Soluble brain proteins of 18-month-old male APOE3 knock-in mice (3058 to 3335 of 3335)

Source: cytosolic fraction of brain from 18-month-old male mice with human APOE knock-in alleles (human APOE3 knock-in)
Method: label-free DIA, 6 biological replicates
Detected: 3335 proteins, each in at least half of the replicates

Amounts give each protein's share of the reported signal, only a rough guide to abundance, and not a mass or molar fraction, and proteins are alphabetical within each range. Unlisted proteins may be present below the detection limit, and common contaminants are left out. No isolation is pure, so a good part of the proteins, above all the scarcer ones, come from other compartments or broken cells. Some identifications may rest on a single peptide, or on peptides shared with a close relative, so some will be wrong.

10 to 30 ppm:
gene_name	protein_id	description	known_location
Ltn1	Q6A009	E3 ubiquitin-protein ligase listerin	cytoplasm and cytosol
Nrxn2	E9Q7X7	Neurexin-2	presynaptic cell membrane
Psme3	P61290	Proteasome activator complex subunit 3	nucleus and cytoplasm
Sult1d1	Q3UZZ6	Sulfotransferase 1 family member D1	cytoplasm

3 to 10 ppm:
symbol	accession	name	known_location
Acot5	Q6Q2Z6	Acyl-coenzyme A thioesterase 5	peroxisome
Adprm	Q99KS6	Manganese-dependent ADP-ribose/CDP-alcohol diphosphatase	
Afdn	Q9QZQ1	Afadin	cell junction and adherens junction
Akap10	O88845	A-kinase anchor protein 10, mitochondrial	mitochondrion and membrane
Aktip	Q64362	AKT-interacting protein	cytoplasm and cell membrane
Amfr	Q9R049	E3 ubiquitin-protein ligase AMFR	endoplasmic reticulum
Ampd3	O08739	AMP deaminase 3	
Angel2	Q8K1C0	Protein angel homolog 2	
Ankmy2	Q3TPE9	Ankyrin repeat and MYND domain-containing protein 2	cell projection and cilium
Anpep	P97449	Aminopeptidase N	cell membrane
Araf	P04627	Serine/threonine-protein kinase A-Raf	
Arhgap17	Q3UIA2	Rho GTPase-activating protein 17	membrane and cytoplasm
Arhgdib	Q61599	Rho GDP-dissociation inhibitor 2	cytoplasm and cytosol
Arhgef18	Q6P9R4	Rho guanine nucleotide exchange factor 18	cytoplasm and cytoskeleton
Arhgef6	Q8K4I3	Rho guanine nucleotide exchange factor 6	cell projection and lamellipodium
Arhgef9	Q3UTH8	Rho guanine nucleotide exchange factor 9	cytoplasm and postsynaptic density
Atad1	Q9D5T0	Outer mitochondrial transmembrane helix translocase	mitochondrion and peroxisome
Atp5mc2	P56383	ATP synthase F(0) complex subunit C2, mitochondrial	mitochondrion
Atrn	Q9WU60	Attractin	cell membrane
Atxn3	Q9CVD2	Ataxin-3	nucleus and lysosome
B3gat3	P58158	Galactosylgalactosylxylosylprotein 3-beta-glucuronosyltransferase 3	Golgi
Bbs1	Q3V3N7	BBSome complex member BBS1	cell projection and cilium membrane
Bbs7	Q8K2G4	BBSome complex member BBS7	cell projection and cilium membrane
C2cd4c	Q5HZI2	C2 calcium-dependent domain-containing protein 4C	
C3	P01027	Complement C3	secreted and cell surface
Casq2	O09161	Calsequestrin-2	sarcoplasmic reticulum lumen
Cc2d1a	Q8K1A6	Coiled-coil and C2 domain-containing protein 1A	cytoplasm and nucleus
Ccdc25	Q78PG9	Coiled-coil domain-containing protein 25	cell membrane and endomembrane system
Ccdc91	Q9D8L5	Coiled-coil domain-containing protein 91	membrane and Golgi
Ccz1	Q8C1Y8	Vacuolar fusion protein CCZ1 homolog	lysosome
Cdc42se2	Q8BGH7	CDC42 small effector protein 2	cytoplasm and cytoskeleton
Cdk5r2	O35926	Cyclin-dependent kinase 5 activator 2	cell membrane
Cers2	Q924Z4	Ceramide synthase 2	endoplasmic reticulum
Ces1d	Q8VCT4	Carboxylesterase 1D	endoplasmic reticulum and cytoplasm
Clcn3	P51791	H(+)/Cl(-) exchange transporter 3	cytoplasmic vesicle and secretory vesicle membrane
Clip3	B9EHT4	CAP-Gly domain-containing linker protein 3	cell membrane and cytoplasm
Cnbp	P53996	CCHC-type zinc finger nucleic acid binding protein	nucleus and cytoplasm
Commd5	Q8R395	COMM domain-containing protein 5	nucleus and cytoplasm
Comtd1	Q8BIG7	Catechol O-methyltransferase domain-containing protein 1	membrane
Cpsf7	Q8BTV2	Cleavage and polyadenylation specificity factor subunit 7	nucleus and cytoplasm
Ctnna3	Q65CL1	Catenin alpha-3	cytoplasm and cytoskeleton
Ctu2	Q3U308	Cytoplasmic tRNA 2-thiolation protein 2	cytoplasm
Dad1	P61804	Dolichyl-diphosphooligosaccharide--protein glycosyltransferase subunit DAD1	endoplasmic reticulum
Dagla	Q6WQJ1	Diacylglycerol lipase-alpha	cell membrane and cell projection
Dctn3	Q9Z0Y1	Dynactin subunit 3	cytoplasm and cytoskeleton
Dctn5	Q9QZB9	Dynactin subunit 5	cytoplasm and cytoskeleton
Ddhd1	Q80YA3	Phospholipase DDHD1	cytoplasm
Ddrgk1	Q80WW9	DDRGK domain-containing protein 1	endoplasmic reticulum
Ddx49	Q4FZF3	Probable ATP-dependent RNA helicase DDX49	nucleus and nucleolus
Dgkh	D3YXJ0	Diacylglycerol kinase eta	cytoplasm and cell membrane
Dmwd	Q08274	Dystrophia myotonica WD repeat-containing protein	cytoplasm and nucleus
Dolk	Q8R2Y3	Dolichol kinase	endoplasmic reticulum
Dop1b	Q3UHQ6	Protein DOP1B	early endosome membrane and Golgi
Dpy19l1	A6X919	Protein C-mannosyl-transferase DPY19L1	endoplasmic reticulum
Dr1	Q91WV0	Protein Dr1	nucleus
Dym	Q8CHY3	Dymeclin	cytoplasm and Golgi
Dynlt1	P51807	Dynein light chain Tctex-type 1	Golgi and cytoplasm
Edf1	Q9JMG1	Endothelial differentiation-related factor 1	cytoplasm and nucleus
Ehbp1	Q69ZW3	EH domain-binding protein 1	cytoplasm and membrane
Eif1b	Q9CXU9	Eukaryotic translation initiation factor 1b	
Eif4e2	Q8BMB3	Eukaryotic translation initiation factor 4E type 2	cytoplasm and p-body
Elmod1	Q3V1U8	ELMO domain-containing protein 1	
Ermp1	Q3UVK0	Endoplasmic reticulum metallopeptidase 1	endoplasmic reticulum
Extl1	Q9JKV7	Exostosin-like 1	endoplasmic reticulum
Faim2	Q8K097	Protein lifeguard 2	cell membrane and membrane raft
Fam234b	Q8BYI8	Protein FAM234B	membrane and Golgi
Fbxl15	Q91W61	F-box/LRR-repeat protein 15	cytoplasm
Fbxo6	Q9QZN4	F-box only protein 6	cytoplasm
Fchsd2	Q3USJ8	F-BAR and double SH3 domains protein 2	cytoplasm and cell junction
Frmd4a	Q8BIE6	FERM domain-containing protein 4A	cytoplasm and cytoskeleton
Frrs1l	B1AXV0	DOMON domain-containing protein FRRS1L	cell membrane and synapse
Gabra3	P26049	Gamma-aminobutyric acid receptor subunit alpha-3	postsynaptic cell membrane and cell membrane
Gatad2b	Q8VHR5	Transcriptional repressor p66-beta	nucleus and chromosome
Ggact	Q923B0	Gamma-glutamylaminecyclotransferase	
Git2	Q9JLQ2	ARF GTPase-activating protein GIT2	
Glcci1	Q8K3I9	Glucocorticoid-induced transcript 1 protein	
Gna14	P30677	Guanine nucleotide-binding protein subunit alpha-14	
Gpr37	Q9QY42	Prosaposin receptor GPR37	cell projection and dendrite
Gprasp1	Q5U4C1	G-protein coupled receptor-associated sorting protein 1	cytoplasm
Gprin3	Q8BWS5	G protein-regulated inducer of neurite outgrowth 3	
Grin2b	Q01097	Glutamate receptor ionotropic, NMDA 2B	cell membrane and postsynaptic cell membrane
Gskip	Q8BGR8	GSK3B-interacting protein	cytoplasm and nucleus
Gstk1	Q9DCM2	Glutathione S-transferase kappa 1	mitochondrion
Gstm6	O35660	Glutathione S-transferase Mu 6	cytoplasm
Gtf2f1	Q3THK3	General transcription factor IIF subunit 1	nucleus
Gtf3c4	Q8BMQ2	General transcription factor 3C polypeptide 4	nucleus
Hook1	Q8BIL5	Protein Hook homolog 1	cytoplasm and cytoskeleton
Ikbkb	O88351	Inhibitor of nuclear factor kappa-B kinase subunit beta	cytoplasm and nucleus
Ints3	Q7TPD0	Integrator complex subunit 3	nucleus and cytoplasm
Itga6	Q61739	Integrin alpha-6	cell membrane
Jph3	Q9ET77	Junctophilin-3	cell membrane and endoplasmic reticulum
Kctd8	Q50H33	BTB/POZ domain-containing protein KCTD8	presynaptic cell membrane and postsynaptic cell membrane
Kdsr	Q6GV12	3-ketodihydrosphingosine reductase	endoplasmic reticulum
Kif3c	O35066	Kinesin-like protein KIF3C	cytoplasm and cytoskeleton
Limch1	Q3UH68	LIM and calponin homology domains-containing protein 1	cytoplasm and cytoskeleton
Lipe	P54310	Hormone-sensitive lipase	cell membrane and membrane
Lrba	Q9ESE1	Lipopolysaccharide-responsive and beige-like anchor protein	cell membrane and endoplasmic reticulum
Lrrc7	Q80TE7	Leucine-rich repeat-containing protein 7	cytoplasm and postsynaptic density
Lrsam1	Q80ZI6	E3 ubiquitin-protein ligase LRSAM1	cytoplasm
Lsm8	Q6ZWM4	U6 snRNA-associated Sm-like protein LSm8	nucleus
Maged1	Q9QYH6	Melanoma-associated antigen D1	nucleus and cytoplasm
Map2k5	Q9WVS7	Dual specificity mitogen-activated protein kinase kinase 5	cytoplasm
Map4k4	P97820	Mitogen-activated protein kinase kinase kinase kinase 4	cytoplasm
Marchf5	Q3KNM2	E3 ubiquitin-protein ligase MARCHF5	mitochondrion and endoplasmic reticulum
Mark4	Q8CIP4	MAP/microtubule affinity-regulating kinase 4	cytoplasm and cytoskeleton
Mef2a	Q60929	Myocyte-specific enhancer factor 2A	nucleus
Mettl13	Q91YR5	eEF1A lysine and N-terminal methyltransferase	cytoplasm and nucleus
Mmab	Q9D273	Corrinoid adenosyltransferase MMAB	mitochondrion
Mpz	P27573	Myelin protein P0	cell membrane
Msi1	Q61474	RNA-binding protein Musashi homolog 1	cytoplasm and nucleus
mt-Nd2	P03893	NADH-ubiquinone oxidoreductase chain 2	mitochondrion
Mtch1	Q791T5	Mitochondrial carrier homolog 1	mitochondrion
Mtx2	O88441	Metaxin-2	mitochondrion
Myo1c	Q9WTI7	Unconventional myosin-Ic	cytoplasm and nucleus
Naa30	Q8CES0	N-alpha-acetyltransferase 30	cytoplasm and nucleus
Nap1l5	Q9JJF0	Nucleosome assembly protein 1-like 5	nucleus
Ndufa11	Q9D8B4	NADH dehydrogenase [ubiquinone] 1 alpha subcomplex subunit 11	mitochondrion
Ngb	Q9ER97	Neuroglobin	cytoplasm and cytosol
Ninj1	O70131	Ninjurin-1	cell membrane and synaptic cell membrane
Nop56	Q9D6Z1	Nucleolar protein 56	nucleus and nucleolus
Nop58	Q6DFW4	Nucleolar protein 58	nucleus and nucleolus
Nt5c1a	A3KFX0	Cytosolic 5'-nucleotidase 1A	cytoplasm
Nubp1	Q9R060	Cytosolic Fe-S cluster assembly factor NUBP1	cytoplasm and nucleus
Nudt4	Q8R2U6	Diphosphoinositol polyphosphate phosphohydrolase 2	cytoplasm
Oasl2	Q9Z2F2	2'-5'-oligoadenylate synthase-like protein 2	
Ociad2	Q9D8W7	OCIA domain-containing protein 2	endosome and mitochondrion
P01756	P01756	Ig heavy chain V region MOPC 104E	
Pcsk2	P21661	Neuroendocrine convertase 2	cytoplasmic vesicle and secretory vesicle
Phactr3	Q8BYK5	Phosphatase and actin regulator 3	nucleus
Pigt	Q8BXQ2	GPI-anchor transamidase component PIGT	endoplasmic reticulum
Pip5k1a	P70182	Phosphatidylinositol 4-phosphate 5-kinase type-1 alpha	cell membrane and cytoplasm
Pnpla6	Q3TRM4	Patatin-like phospholipase domain-containing protein 6	endoplasmic reticulum
Pold2	O35654	DNA polymerase delta subunit 2	nucleus
Ppp4r2	Q0VGB7	Serine/threonine-protein phosphatase 4 regulatory subunit 2	cytoplasm and cytoskeleton
Ppp4r3a	Q6P2K6	Serine/threonine-protein phosphatase 4 regulatory subunit 3A	cytoplasm and cytoskeleton
Prpf8	Q99PV0	Pre-mRNA-processing-splicing factor 8	nucleus
Prx	O55103	Periaxin	cell membrane and cell junction
Psmg2	Q9EST4	Proteasome assembly chaperone 2	nucleus
Pter	Q60866	N-acetyltaurine hydrolase	cytoplasm and cytosol
Ptgs1	P22437	Prostaglandin G/H synthase 1	microsome membrane and endoplasmic reticulum
Pxn	Q8VI36	Paxillin	cytoplasm and cytoskeleton
Q8WUR0	Q8WUR0	Protein C19orf12 homolog	mitochondrion and endoplasmic reticulum
Q9CPS8	Q9CPS8	Small membrane A-kinase anchor protein	cell membrane
Q9CYS6	Q9CYS6	Uncharacterized protein C2orf72 homolog	
Ralbp1	Q62172	RalA-binding protein 1	cell membrane and cytoplasm
Ralgapa1	Q6GYP7	Ral GTPase-activating protein subunit alpha-1	cytoplasm and nucleus
Rapgef4	Q9EQZ6	Rap guanine nucleotide exchange factor 4	cytoplasm and membrane
Rbfox1	Q9JJ43	RNA binding protein fox-1 homolog 1	nucleus and cytoplasm
Rcn1	Q05186	Reticulocalbin-1	endoplasmic reticulum
Retreg3	Q9CQV4	Reticulophagy regulator 3	endoplasmic reticulum
Rexo2	Q9D8S4	Oligoribonuclease, mitochondrial	mitochondrion and cytoplasm
Rhbdd3	Q8BP97	Rhomboid domain-containing protein 3	membrane
Rint1	Q8BZ36	RAD50-interacting protein 1	cytoplasm and endoplasmic reticulum
Rmdn3	Q3UJU9	Regulator of microtubule dynamics protein 3	mitochondrion and cytoplasm
Rnf114	Q9ET26	E3 ubiquitin-protein ligase RNF114	cytoplasm and nucleus
Rpa1	Q8VEE4	Replication protein A 70 kDa DNA-binding subunit	nucleus and pml body
Rprd1b	Q9CSU0	Regulation of nuclear pre-mRNA domain-containing protein 1B	nucleus
Rras2	P62071	Ras-related protein R-Ras2	cell membrane and Golgi
Rrp1	P56183	Ribosomal RNA processing protein 1 homolog A	nucleus and nucleolus
Scamp2	Q9ERN0	Secretory carrier-associated membrane protein 2	Golgi and recycling endosome membrane
Scarb2	O35114	Lysosome membrane protein 2	lysosome
Sec23b	Q9D662	Protein transport protein Sec23B	cytoplasmic vesicle and copii-coated vesicle membrane
Seh1l	Q8R2U0	Nucleoporin SEH1	chromosome and centromere
Sephs2	P97364	Selenide, water dikinase 2	
Shoc2	O88520	Leucine-rich repeat protein SHOC-2	cytoplasm and nucleus
Shpk	Q9D5J6	Sedoheptulokinase	cytoplasm
Slc16a1	P53986	Monocarboxylate transporter 1	cell membrane and basolateral cell membrane
Slc1a1	P51906	Excitatory amino acid transporter 3	cell membrane and apical cell membrane
Slc4a3	P16283	Anion exchange protein 3	cell membrane
Smap	Q9R0P4	Small acidic protein	
Smg9	Q9DB90	Nonsense-mediated mRNA decay factor SMG9	
Smpdl3a	P70158	Cyclic GMP-AMP phosphodiesterase SMPDL3A	secreted
Snrpa	Q62189	U1 small nuclear ribonucleoprotein A	nucleus
Snu13	Q9D0T1	NHP2-like protein 1	nucleus and nucleolus
Snx6	Q6P8X1	Sorting nexin-6	early endosome membrane and cytoplasmic vesicle
Snx7	Q9CY18	Sorting nexin-7	early endosome membrane
Sorcs2	Q9EPR5	VPS10 domain-containing receptor SorCS2	cell membrane and cell projection
Sorl1	O88307	Sortilin-related receptor	Golgi and endosome membrane
Srsf7	Q8BL97	Serine/arginine-rich splicing factor 7	nucleus and cytoplasm
Stk11	Q9WTK7	Serine/threonine-protein kinase STK11	nucleus and cytoplasm
Stom	P54116	Stomatin	cell membrane and cytoplasm
Stx17	Q9D0I4	Syntaxin-17	endoplasmic reticulum and smooth endoplasmic reticulum membrane
Stxbp3	Q60770	Syntaxin-binding protein 3	cytoplasm and cytosol
Sypl1	O09117	Synaptophysin-like protein 1	cytoplasmic vesicle membrane and melanosome
Syt17	Q920M7	Synaptotagmin-17	membrane
Tacc1	Q6Y685	Transforming acidic coiled-coil-containing protein 1	cytoplasm and nucleus
Tcof1	O08784	Treacle protein	nucleus and nucleolus
Tgfbrap1	Q3UR70	Transforming growth factor-beta receptor-associated protein 1	cytoplasm and early endosome
Thrap3	Q569Z6	Thyroid hormone receptor-associated protein 3	nucleus and nucleoplasm
Timm50	Q9D880	Mitochondrial import inner membrane translocase subunit TIM50	mitochondrion
Tjp1	P39447	Tight junction protein 1	cell membrane and cell junction
Tjp2	Q9Z0U1	Tight junction protein 2	cell junction and adherens junction
Tmem245	B1AZA5	Transmembrane protein 245	membrane
Tmem94	Q7TSH8	Transmembrane protein 94	endoplasmic reticulum
Tnc	Q80YX1	Tenascin	secreted and extracellular space
Tnks2	Q3UES3	Poly [ADP-ribose] polymerase tankyrase-2	cytoplasm and Golgi
Tpd52l1	O54818	Tumor protein D53	
Tph2	Q8CGV2	Tryptophan 5-hydroxylase 2	
Trappc12	Q8K2L8	Trafficking protein particle complex subunit 12	endoplasmic reticulum and nucleus
Ttc8	Q8VD72	Tetratricopeptide repeat protein 8	cytoplasm and cytoskeleton
Tubgcp3	P58854	Gamma-tubulin complex component 3	cytoplasm and cytoskeleton
Tusc3	Q8BTV1	Dolichyl-diphosphooligosaccharide--protein glycosyltransferase subunit TUSC3	endoplasmic reticulum
Ubac2	Q8R1K1	Ubiquitin-associated domain-containing protein 2	endoplasmic reticulum
Ubxn4	Q8VCH8	UBX domain-containing protein 4	endoplasmic reticulum and nucleus
Ugt8	Q64676	2-hydroxyacylsphingosine 1-beta-galactosyltransferase	membrane and endoplasmic reticulum
Vasp	P70460	Vasodilator-stimulated phosphoprotein	cytoplasm and cytoskeleton
Vps33a	Q9D2N9	Vacuolar protein sorting-associated protein 33A	cytoplasmic vesicle and late endosome membrane
Vps8	Q0P5W1	Vacuolar protein sorting-associated protein 8 homolog	
Wdr81	Q5ND34	WD repeat-containing protein 81	early endosome membrane and late endosome membrane
Wnk1	P83741	Serine/threonine-protein kinase WNK1	cytoplasm and nucleus
Wnk4	Q80UE6	Serine/threonine-protein kinase WNK4	cell junction and tight junction
Xpot	Q9CRT8	Exportin-T	nucleus and cytoplasm
Xrcc5	P27641	X-ray repair cross-complementing protein 5	nucleus and nucleolus
Yes1	Q04736	Tyrosine-protein kinase Yes	cell membrane and cytoplasm
Zbtb18	Q9WUK6	Zinc finger and BTB domain-containing protein 18	nucleus
Zc3h4	Q6ZPZ3	Zinc finger CCCH domain-containing protein 4	chromosome
Zdhhc5	Q8VDZ4	Palmitoyltransferase ZDHHC5	cell membrane

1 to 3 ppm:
gene	accession	name	known_location
Acox3	Q9EPL9	Peroxisomal acyl-coenzyme A oxidase 3	peroxisome
Ag2	Q3UPL5	Uncharacterized protein C11orf96 homolog	cytoplasm
Agps	Q8C0I1	Alkyldihydroxyacetonephosphate synthase, peroxisomal	peroxisome
Akap7	Q7TN79	A-kinase anchor protein 7 isoform gamma	nucleus and cytoplasm
Anapc4	Q91W96	Anaphase-promoting complex subunit 4	nucleus
Anxa1	P10107	Annexin A1	nucleus and cytoplasm
Arfgap3	Q9D8S3	ADP-ribosylation factor GTPase-activating protein 3	cytoplasm and Golgi
Arih2	Q9Z1K6	E3 ubiquitin-protein ligase ARIH2	nucleus and cytoplasm
Atf2	P16951	Cyclic AMP-dependent transcription factor ATF-2	nucleus and cytoplasm
Cacnb1	Q8R3Z5	Voltage-dependent L-type calcium channel subunit beta-1	cell membrane and sarcolemma
Cd180	Q62192	CD180 antigen	cell membrane
Clic6	Q8BHB9	Chloride intracellular channel protein 6	cytoplasm and cell membrane
Coq7	P97478	NADPH-dependent 3-demethoxyubiquinone 3-hydroxylase, mitochondrial	mitochondrion
Crybb1	Q9WVJ5	Beta-crystallin B1	
Dnaja3	Q99M87	DnaJ homolog subfamily A member 3, mitochondrial	mitochondrion and cytoplasm
Dnajb12	Q9QYI4	DnaJ homolog subfamily B member 12	endoplasmic reticulum and nucleus
Dop1a	Q8BL99	Protein DOP1A	Golgi
Dpp8	Q80YA7	Dipeptidyl peptidase 8	cytoplasm
Gjc2	Q8BQU6	Gap junction gamma-2 protein	cell membrane and cell junction
Golga5	Q9QYE6	Golgin subfamily A member 5	Golgi
Gpr37l1	Q99JG2	G-protein coupled receptor 37-like 1	cell membrane and cell projection
Hacl1	Q9QXE0	2-hydroxyacyl-CoA lyase 1	peroxisome
Kit	P05532	Mast/stem cell growth factor receptor Kit	cell membrane and cytoplasm
Med25	Q8VCB2	Mediator of RNA polymerase II transcription subunit 25	nucleus
Mid1ip1	Q9CQ20	Mid1-interacting protein 1	nucleus and cytoplasm
Mrps15	Q9DC71	Small ribosomal subunit protein uS15m	mitochondrion
Mrps27	Q8BK72	Small ribosomal subunit protein mS27	cytoplasm and mitochondrion
N4bp1	Q6A037	NEDD4-binding protein 1	cytoplasm and cytosol
Ncstn	P57716	Nicastrin	membrane and cytoplasmic vesicle membrane
Nelfa	Q8BG30	Negative elongation factor A	nucleus
Nprl2	Q9WUE4	GATOR1 complex protein NPRL2	lysosome
Nrgn	P60761	Neurogranin	cytoplasm and synapse
Nufip2	Q5F2E7	FMR1-interacting protein NUFIP2	nucleus and cytoplasm
Ogfr	Q99PG2	Opioid growth factor receptor	cytoplasm and nucleus
Plppr2	Q8VCY8	Phospholipid phosphatase-related protein type 2	membrane
Ptpn1	P35821	Tyrosine-protein phosphatase non-receptor type 1	endoplasmic reticulum
Pxmp2	P42925	Peroxisomal membrane protein 2	peroxisome
Rasgrf1	P27671	Ras-specific guanine nucleotide-releasing factor 1	
S100a5	P63084	Protein S100-A5	
Slc22a23	Q3UHH2	Solute carrier family 22 member 23	membrane
Snrnp70	Q62376	U1 small nuclear ribonucleoprotein 70 kDa	nucleus and nucleoplasm
Telo2	Q9DC40	Telomere length regulation protein TEL2 homolog	cytoplasm and membrane
Tmem106b	Q80X71	Transmembrane protein 106B	late endosome membrane and lysosome
Wasf2	Q8BH43	Actin-binding protein WASF2	cytoplasm and cytoskeleton
Xrn1	P97789	5'-3' exoribonuclease 1	cytoplasm
Ybx3	Q9JKB3	Y-box-binding protein 3	cytoplasm and nucleus
Ythdf2	Q91YT7	YTH domain-containing family protein 2	cytoplasm and cytosol
Zng1	Q8VEH6	Zinc-regulated GTPase metalloprotein activator 1	nucleus

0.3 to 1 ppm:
gene_name	accession	protein_name	known_location
Cnnm3	Q32NY4	Metal transporter CNNM3	cell membrane
Cog4	Q8R1U1	Conserved oligomeric Golgi complex subunit 4	cytoplasm and cytosol
Hgsnat	Q3UDW8	Heparan-alpha-glucosaminide N-acetyltransferase	lysosome
Opalin	Q7M750	Opalin	cell membrane
Rtp2	Q80ZI2	Receptor-transporting protein 2	cell membrane
Snap23	O09044	Synaptosomal-associated protein 23	cell membrane and synapse
Tmem175	Q9CXY1	Endosomal/lysosomal proton channel TMEM175	endosome membrane and lysosome
Zmiz2	Q8CIE2	Zinc finger MIZ domain-containing protein 2	nucleus

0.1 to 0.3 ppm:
gene	protein_id	description	known_location
Selenon	D3Z2R5	Selenoprotein N	endoplasmic reticulum